## CCR4-NOT transcription complex subunit 9 (Cnot9), Mus musculus

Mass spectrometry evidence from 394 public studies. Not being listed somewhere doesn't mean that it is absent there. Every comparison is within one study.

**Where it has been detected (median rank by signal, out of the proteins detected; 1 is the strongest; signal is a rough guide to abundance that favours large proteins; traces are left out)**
mini-oocytes [#760 of 6000 (1 study)]
CGR8 cells [#950 of 6000 (1 study)]
spinal cord neural stem cells [#1000 of 5400 (1 study)]
calvarial osteoblasts [#1000 of 4800 (1 study)]
MIN6 cells [#1400 of 8300 (1 study)]
immortalized macrophages [#1100 of 4900 (1 study)]
KPK cells [#980 of 3700 (1 study)]
somites [#1400 of 7500 (1 study)]
Th2 cells [#1400 of 7200 (2 studies, 240 to 2600)]
B16-F10 cells [#1500 of 7400 (1 study)]
germinal vesicle oocytes [#1100 of 3800 (2 studies, 970 to 1200)]
anterior presomitic mesoderm [#1600 of 7500 (1 study)]
bone marrow pro/pre-B cells [#1300 of 4200 (1 study)]
KP-1 cells [#1200 of 3600 (1 study)]
MII oocytes [#1400 of 5200 (3 studies, 1200 to 1700)]
posterior presomitic mesoderm [#1800 of 7400 (1 study)]
activated splenocytes [#1500 of 5000 (1 study)]
late 1-cell embryo [#1500 of 5200 (2 studies, 1400 to 1700)]
glomeruli [#2100 of 9700 (1 study)]
fibroblasts [#1800 of 6400 (2 studies, 1600 to 2000)]
gastruloids [#1600 of 5000 (1 study)]
full-grown oocytes [#1300 of 3200 (2 studies)]
spermatogonia [#1700 of 5900 (2 studies, 1700 to 1800)]
MutuDC cells [#1800 of 6400 (1 study)]
embryo [#1700 of 5400 (2 studies, 1600 to 1800)]
neocortex [#1700 of 5100 (1 study)]
cytotoxic T cells [#1900 of 6600 (5 studies, 1700 to 2500)]
spermatocytes [#2000 of 7000 (1 study)]
B cells [#1900 of 6800 (2 studies, 1700 to 2200)]
oocytes [#1400 of 3600 (3 studies, 780 to 2100)]
late 2-cell embryo [#1700 of 5200 (2 studies, 1600 to 1900)]
embryonic cerebral cortex [#1900 of 6200 (2 studies, 1600 to 2200)]
Th17 cells [#1600 of 4600 (2 studies, 1300 to 2000)]
lung tumor [#1600 of 4400 (1 study)]
head [#1900 of 5800 (1 study)]
Neuro-2a cells [#2100 of 6900 (3 studies, 1700 to 2600)]
blastocyst [#1800 of 5100 (2 studies, 1600 to 1900)]
embryonic stem cells [#1800 of 4900 (26 studies, middle half 1500 to 2000)]
abscess interface (Mus musculus with Staphylococcus aureus) [#1200 of 2200 (1 study)]
metaphase II oocytes [#1100 of 1600 (1 study)]
8-cell embryo [#1600 of 3900 (2 studies, 1400 to 1900)]
mammary tumor cells [#1400 of 2700 (1 study)]
primary neurons [#2500 of 9200 (1 study)]
RAW264.7 cells (Mus musculus with Streptococcus suis) [#1400 of 2800 (1 study)]
activated B cells [#2300 of 7800 (2 studies, 2200 to 2400)]
neural progenitor cells [#1800 of 4600 (2 studies, 1600 to 2000)]
round spermatids [#2100 of 6100 (2 studies, 1900 to 2200)]
blood progenitor cells [#2400 of 8300 (1 study)]
ML-1 cells [#2200 of 7000 (1 study)]
oocytes and preimplantation embryos [#1400 of 2600 (1 study)]
retinal progenitor cells [#1900 of 4700 (1 study)]
thymus [#2400 of 7800 (3 studies, 1700 to 2900)]
CD8+ T cells [#2200 of 6600 (13 studies, middle half 2000 to 2400)]
2-cell embryo [#1200 of 1800 (2 studies, 970 to 1400)]
AML12 cells [#1800 of 4100 (3 studies, 1700 to 3300)]
LM3 cells [#2100 of 5800 (1 study)]
embryonic fibroblasts [#2200 of 5900 (20 studies, middle half 2000 to 2800)]
bone marrow inflammatory monocytes [#2300 of 6700 (1 study)]
embryo head [#2400 of 7400 (1 study)]
cortical cultures (Mus musculus with Human alphaherpesvirus 1) [#1800 of 4100 (1 study)]
AML cells [#2100 of 5600 (1 study)]
spinal cord macrophages [#2600 of 8400 (1 study)]
spleen B cells [#2200 of 5900 (2 studies, 1800 to 2700)]
pancreatic cancer organoids [#2100 of 5100 (1 study)]
Pfa1 embryonic fibroblasts [#1300 of 1900 (1 study)]
Ba/F3 cells [#2000 of 4900 (3 studies, 1900 to 2100)]
dentate gyrus granule cell layer [#1800 of 3700 (1 study)]
colon [#2700 of 8800 (3 studies, 2700 to 3500)]
spleen [#2600 of 7800 (8 studies, middle half 2100 to 3200)]
C2C12 myotubes [#2200 of 5300 (2 studies, 1600 to 2700)]
bone marrow [#2600 of 7600 (2 studies, 2300 to 2900)]
morula [#2000 of 4300 (2 studies, 1900 to 2100)]
lymph node T cells [#2500 of 7000 (1 study)]
reticulocytes [#1300 of 1900 (1 study)]
1-cell embryo [#1300 of 2000 (2 studies, 1000 to 1700)]
liver sinusoidal endothelial cells [#2400 of 6500 (1 study)]
immortalized bone marrow-derived macrophages [#2200 of 5100 (3 studies, 1100 to 2800)]
peritoneal macrophages [#2500 of 6800 (1 study)]
leukemia stem cells [#2400 of 6100 (2 studies)]
hematopoietic progenitor cells [#2500 of 6600 (1 study)]
pluripotent stem cells [#2600 of 7000 (1 study)]
BMA3.1A7 cells [#2300 of 5500 (1 study)]
3T3-L1 adipocytes [#1700 of 3000 (1 study)]
tail tendon [#1500 of 2300 (1 study)]
cultured microglia [#2600 of 7000 (1 study)]
lung neutrophils [#2000 of 4200 (1 study)]
lung adenocarcinoma cells [#2400 of 5500 (1 study)]
cortical cultures [#2100 of 4200 (1 study)]
Pfa1 cells [#2000 of 4100 (1 study)]
bEnd.3 cells [#2300 of 5300 (2 studies, 2300 to 2400)]
CD4+ T cells [#2700 of 7100 (7 studies, 1700 to 3400)]
T cells [#2700 of 6800 (2 studies, 1800 to 3600)]
intestinal organoids [#2400 of 5300 (2 studies, 2200 to 2500)]
cortical neurons [#2500 of 6000 (5 studies, 2200 to 2800)]
B16 cells [#2400 of 5600 (1 study)]
Hepa 1-6 cells [#2900 of 7800 (1 study)]
T-cell blasts [#2100 of 4100 (1 study)]
lung fibroblasts [#2800 of 7100 (1 study)]
preosteoclasts [#2500 of 5600 (1 study)]
Hoxb8-derived macrophages [#2400 of 5100 (2 studies, 1900 to 2900)]
neural stem cells [#2100 of 4000 (3 studies, 1700 to 2600)]
muscle satellite cells [#1800 of 2700 (1 study)]
NCU10K cells [#2000 of 3600 (1 study)]
iKras PDAC cells [#2400 of 5100 (1 study)]
hippocampal CA pyramidal cell layer [#2100 of 3800 (1 study)]
back skin [#2100 of 3600 (1 study)]
splenic red pulp macrophages [#2800 of 6400 (1 study)]
MH22a cells [#2800 of 6300 (1 study)]
bone marrow monocytes [#2200 of 4100 (1 study)]
peritoneal mast cells [#2400 of 4700 (1 study)]
NIH-3T3 cells [#2500 of 4900 (5 studies, 1600 to 3100)]
kidney glomerulus [#3300 of 8800 (1 study)]
testis [#3000 of 7200 (5 studies, 2100 to 3400)]
colon (Mus musculus with Citrobacter rodentium) [#2500 of 4700 (1 study)]
pericytes [#2500 of 5000 (1 study)]
forepaw [#2100 of 3500 (1 study)]
small cell lung cancer cells [#2800 of 5700 (1 study)]
spleen T cells [#2100 of 3300 (1 study)]
ovary [#3100 of 6900 (2 studies, 2800 to 3400)]
peritoneal exudate cells [#2600 of 4700 (1 study)]
microglia [#3000 of 6300 (7 studies, 2600 to 4500)]
brain endothelial cells [#2800 of 5500 (3 studies, 2700 to 4700)]
preMegE bone marrow progenitors [#2400 of 4200 (1 study)]
mIMCD-3 cells [#2600 of 4700 (1 study)]
jejunum [#3300 of 7600 (2 studies, 2100 to 4500)]
marginal zone B cells [#2600 of 4900 (1 study)]
lens [#2100 of 3100 (2 studies, 2000 to 2100)]
splenic marginal zone B cells [#2600 of 4900 (1 study)]
naive CD4+ T cells [#2100 of 3100 (1 study)]
hippocampal neurons [#3200 of 7300 (2 studies, 2600 to 3900)]
bone marrow-derived macrophages [#3000 of 6200 (7 studies, 1800 to 4100)]
RAW264.7 cells [#2800 of 5300 (3 studies, 2600 to 3000)]
pancreatic epithelial cells [#2800 of 5400 (1 study)]
pancreas [#3300 of 7400 (2 studies, 2900 to 3700)]
Paneth cells [#2600 of 4600 (1 study)]
primary myoblasts [#2800 of 5000 (2 studies, 2700 to 2800)]
MEF cells [#2800 of 5100 (1 study)]
blood myeloid cells [#3000 of 6000 (1 study)]
ileum [#3100 of 6100 (1 study)]
kidney medullary cells [#2600 of 4200 (1 study)]
Hoxb8 progenitor cells [#2700 of 4800 (1 study)]
CLU177 cells [#2500 of 4100 (1 study)]
retina [#3100 of 5900 (6 studies, 1700 to 4700)]
preCFU-E bone marrow progenitors [#2600 of 4400 (1 study)]
hepatoma cells [#3700 of 8600 (1 study)]
colon epithelium (Mus musculus with Citrobacter rodentium) [#3200 of 6300 (1 study)]
hippocampus [#3100 of 5800 (17 studies, middle half 2800 to 3800)]
NSC-34 cells [#3200 of 6300 (1 study)]
Paneth cells (Mus musculus with Salmonella enterica) [#2700 of 4600 (1 study)]
J774A.1 cells [#3100 of 5900 (1 study)]
activated CD4+ T cells [#2800 of 4800 (1 study)]
small intestine [#3200 of 6000 (2 studies, 2600 to 3700)]
calvaria [#2800 of 4600 (1 study)]
paw skin [#3400 of 6900 (2 studies, 3300 to 3600)]
astrocytes [#3400 of 6800 (2 studies, 2800 to 4000)]
LLC cells [#3100 of 5500 (1 study)]
BV-2 cells [#3300 of 6200 (3 studies, 2100 to 4100)]
GT1-7 cells [#2700 of 4200 (1 study)]
skin fibroblasts [#3100 of 5400 (1 study)]
prefrontal cortex [#3300 of 6300 (2 studies, 3000 to 3600)]
distal colon [#3200 of 6000 (1 study)]
proximal colon [#3200 of 5900 (1 study)]
epididymal white adipose tissue [#3500 of 6700 (2 studies, 2800 to 4100)]
liver [#3400 of 6400 (31 studies, middle half 3000 to 3800)]
striatum [#3600 of 7200 (4 studies, 2400 to 5200)]
stomach [#3700 of 7700 (3 studies, 3300 to 4100)]
lung [#3700 of 7400 (8 studies, middle half 3500 to 3800)]
Hoxb8-derived neutrophils [#2700 of 3900 (1 study)]
spinal cord stem cell cultures [#3000 of 4900 (1 study)]
pancreatic islets [#3700 of 7200 (4 studies, 3300 to 5000)]
pancreatic cancer cells [#3700 of 7100 (1 study)]
forearm bone [#3500 of 6400 (1 study)]
forebrain [#3800 of 7600 (1 study)]
podocytes [#3800 of 7400 (1 study)]
muscle stem cells [#3400 of 5900 (2 studies, 2600 to 4100)]
hepatocytes [#3700 of 7100 (2 studies, 3500 to 3900)]
intestinal epithelial cells [#3800 of 7300 (1 study)]
forebrain excitatory neurons [#3100 of 4700 (1 study)]
adipose tissue [#3700 of 6500 (1 study)]
colon epithelial cells [#3500 of 5800 (4 studies, 1900 to 4800)]
N9 microglia [#3600 of 6300 (1 study)]
cerebellum [#3800 of 6900 (3 studies, 2300 to 4600)]
glomerulus [#3600 of 6100 (3 studies, 2600 to 3800)]
large intestine [#3900 of 7300 (1 study)]
γδT17 cells [#3600 of 6100 (1 study)]
C2C12 cells [#3600 of 6100 (2 studies, 2300 to 5000)]
intestine [#4100 of 7600 (3 studies, 1800 to 5000)]
femur [#3700 of 6200 (1 study)]
cardiac outflow tract [#3800 of 6200 (1 study)]
kidney [#4100 of 7400 (7 studies, 2400 to 5900)]
E0771 cells [#3700 of 6000 (1 study)]
brain [#3700 of 6000 (23 studies, middle half 3000 to 4000)]
dorsal root ganglion [#4300 of 7900 (3 studies, 3500 to 5100)]
cerebral cortex [#4100 of 7000 (5 studies, 1600 to 4400)]
pelvis [#3900 of 6100 (1 study)]
subcutaneous white adipose tissue [#4200 of 7100 (2 studies, 4100 to 4300)]
heart [#4000 of 6200 (4 studies, 3300 to 4300)]
kidney tubules [#4100 of 6600 (1 study)]
mast cells [#4200 of 6600 (1 study)]
tenocytes [#4100 of 6200 (1 study)]
cortex [#4300 of 6700 (1 study)]
gonadal adipose tissue [#4200 of 6400 (1 study)]
subcutaneous adipose tissue [#5000 of 8700 (1 study)]
visceral adipose tissue [#5000 of 8700 (1 study)]
thalamus [#5100 of 8800 (1 study)]
sciatic nerve [#4600 of 7100 (2 studies, 4300 to 4800)]
brown adipose tissue [#4600 of 7000 (2 studies, 4100 to 5100)]
hypothalamus [#4800 of 7100 (3 studies, 3300 to 4800)]
thoracic aorta [#5100 of 7900 (1 study)]
IMG microglial cells [#5300 of 7700 (2 studies, 5100 to 5500)]

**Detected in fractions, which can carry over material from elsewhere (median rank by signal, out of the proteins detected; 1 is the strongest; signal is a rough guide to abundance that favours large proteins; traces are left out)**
Engelbreth-Holm-Swarm sarcoma, extracellular matrix [#400 of 1600 (1 study)]
J774 macrophages, light membranes [#670 of 3100 (1 study)]
stem cells, chromatin [#1000 of 4300 (1 study)]
embryonic stem cells, nucleus [#1400 of 5400 (2 studies, 1200 to 1500)]
bone marrow, cytoplasm [#2000 of 7300 (1 study)]
bone marrow, membranes [#2200 of 8500 (1 study)]

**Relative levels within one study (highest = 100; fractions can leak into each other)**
bone marrow 100, spleen 90, small intestine 74, lung 62, down to kidney 33
paw skin 100, dorsal root ganglion 77, sciatic nerve 46, dorsal spinal cord 40
fractions of 4T1 cells: large extracellular vesicles 100, blebbisomes 91, small extracellular vesicles 62, 2800 g pellet 57, down to motile vesicles 8

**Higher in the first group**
immortalized mouse macrophages (wild type) | LPS (6 h) vs untreated | 1.6x (n=3)
oocyte-like cells (mini-oocytes) induced in culture from mouse embryonic stem cells vs fully grown oocytes collected from ovaries of mice | 4F mini-oocytes (day 21) vs in vivo fully grown oocytes | 2.1x (n=3)
mouse NIH-3T3 fibroblasts | valinomycin vs vehicle | quantified only in Valinomycin (n=3)
sorted blood reticulocytes of mice | Ube2h conditional knockout vs wild type | 1.5x (n=3)
sorted blood reticulocytes of mice | Ube2h conditional knockout (Vav1-Cre) vs wild type | 1.7x (n=3)
sorted blood reticulocytes of mice | Maea conditional knockout (Vav1-Cre) vs wild type | 1.9x (n=2)
right ventricle of mice | Pkp2 conditional knockout vs control | 1.3x (n=5)

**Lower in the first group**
blastocysts from C57BL/6J female x PWK/PhJ male mice, cultured in vitro from 8-cell embryos vs full-grown oocytes of C57BL/6J female mice | blastocyst vs full-grown oocyte | 1.7x (n=2)
brain of C57BL/6J mice | 4 weeks vs 1 week of age | 1.7x (n=9)
decellularized extracellular matrix of colon from mice | DSS colitis day 80 vs healthy | 1.8x (n=5)
mouse embryonic fibroblasts and early iPSC colonies during reprogramming with Yamanaka factors | CYLD-deficient vs wild-type, day 4 of reprogramming | 1.7x (n=3)
ribosome-associated proteins enriched by RAPIDASH from mouse E14 embryonic stem cells vs ribosome-containing sucrose cushion pellet from mouse E14 embryonic stem cells | RAPIDASH eluate vs sucrose cushion pellet | 1.6x (n=3)
kidney of C57BL/6J mice | 4 weeks vs 1 week of age | 1.5x (n=10)
liver of C57BL/6J mice | 4 weeks vs 1 week of age | 1.5x (n=10)
right ventricle of male C57BL/6J mice | old (20 months) vs young (3 months) | 2.5x (n=5)

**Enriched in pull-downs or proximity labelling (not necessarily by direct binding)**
anti-FLAG pull-downs from Eif4a2-knockout mouse embryonic stem cells | FLAG-Eif4a2 isoform 1 pull-down vs empty FLAG vector | quantified only in Eif4a2 iso1 (n=3)
anti-FLAG immunoprecipitates from mouse embryonic stem cells | tagged Ago2 pull-down vs untagged control | quantified only in Ago2 bait (n=3)
streptavidin pull-downs of biotinylated proteins from mouse RAW264.7 macrophage cells expressing TurboID | TurboID-TTP pull-down vs TurboID alone, both after LPS for 4 h | 7.2x (n=3)
streptavidin pull-downs of biotinylated proteins from mouse RAW264.7 macrophage cells expressing TurboID | TurboID-TTP pull-down vs TurboID alone, both after epoxomicin for 4 h | 5.7x (n=3)

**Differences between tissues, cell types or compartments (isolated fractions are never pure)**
extracellular vesicles from mouse 4T1 breast cancer cells | MoVes vs small EVs | 6.5x lower (n=3)
extracellular vesicles from mouse 4T1 breast cancer cells | MoVes vs large EVs | 14x lower (n=3)
Mus musculus | dorsal spinal cord vs dorsal root ganglia | 1.8x lower (n=6)
Mus musculus nuclear extract | kidney vs liver, ZT7 | 1.7x lower (n=3)